# mitochondrial elongation factor 2 (Mief2) in Rattus norvegicus [ENSRNOP00000023838]

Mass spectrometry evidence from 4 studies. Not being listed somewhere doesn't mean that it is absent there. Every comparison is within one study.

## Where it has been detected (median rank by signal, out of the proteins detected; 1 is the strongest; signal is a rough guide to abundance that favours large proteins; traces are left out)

left ventricle  no. 2700 of 5400 (1 study)
right ventricle  no. 2700 of 5300 (1 study)
heart  no. 3200 of 6500 (2 studies, 3100 to 3300)
right atrium  no. 3900 of 5700 (1 study)

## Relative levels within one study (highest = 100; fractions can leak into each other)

left ventricle 100, right ventricle 91, left atrium 28, right atrium 27

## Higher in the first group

1 day of differentiation vs undifferentiated myoblasts [membrane-enriched fraction of rat L6 myoblast cell line differentiated into myotubes]: 1.4x (n=3)
3 days of differentiation vs undifferentiated myoblasts [membrane-enriched fraction of rat L6 myoblast cell line differentiated into myotubes]: 1.4x (n=3)
7-day myotubes vs undifferentiated myoblasts [membrane-enriched fraction of rat L6 myoblast cell line differentiated into myotubes]: 1.5x (n=3)

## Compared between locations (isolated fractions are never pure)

left atrium vs left ventricle [heart tissue of rats]: 3.3x lower (n=3)
right atrium vs right ventricle [heart tissue of rats]: 3x lower (n=3)